== Pyruvate and uridine supplementation in human SEM leukemia cells: polar metabolites ==

SEM leukemia cells with normal copper were grown for two weeks with 1 mM pyruvate and 400 µM uridine or with vehicle. Uridine enters pyrimidine nucleotide pools by salvage, and pyruvate supports NAD+ regeneration through lactate dehydrogenase.

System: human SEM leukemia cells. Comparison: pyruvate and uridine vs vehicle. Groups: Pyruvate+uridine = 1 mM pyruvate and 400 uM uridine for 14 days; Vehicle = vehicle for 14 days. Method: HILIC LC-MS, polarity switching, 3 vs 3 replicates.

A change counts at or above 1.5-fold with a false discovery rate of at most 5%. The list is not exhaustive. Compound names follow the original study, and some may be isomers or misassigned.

Of 95 compounds tested, 14 were higher and 8 lower in “Pyruvate+uridine” than in “Vehicle”.

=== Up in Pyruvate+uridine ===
  Cytidine: 21x, 3/3 agree
  2-Oxoglutaric acid: 3.1x, 3/3 agree
  CDP-choline: 2.6x, 3/3 agree
  UMP: 2.5x, 3/3 agree
  3-Methyl-2-oxovaleric acid: 2.3x, 3/3 agree
  UTP: 1.9x, 3/3 agree
  Alanine: 1.8x, 3/3 agree
  Sarcosine: 1.8x, 3/3 agree
  UDP-GlcNAc: 1.8x, 3/3 agree
  UDP: 1.7x, 3/3 agree
  CMP: 1.7x, 3/3 agree
  CTP: 1.6x, 3/3 agree
  CDP: 1.5x, 3/3 agree
  Phosphoenolpyruvic acid: 1.5x, 3/3 agree

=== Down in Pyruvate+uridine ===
  Ureidosuccinic acid: 16x, 3/3 agree
  Dihydroorotic acid: 13x, 3/3 agree
  Sedoheptulose 7-phosphate: 6.7x, 3/3 agree
  Glycerol 3-phosphate: 4.6x, 3/3 agree
  IMP: 1.9x, 3/3 agree
  Fructose 6-phosphate or Glucose 1-phosphate: 1.6x, 3/3 agree
  Phosphocreatine: 1.5x, 3/3 agree
  N-Acetylglutamic acid: 1.5x, 3/3 agree

Ureidosuccinic acid and dihydroorotic acid drop more than tenfold, consistent with salvaged uridine nucleotides feedback-inhibiting de novo pyrimidine synthesis at the CAD step. Cytidine and uridine and cytidine nucleotides rise.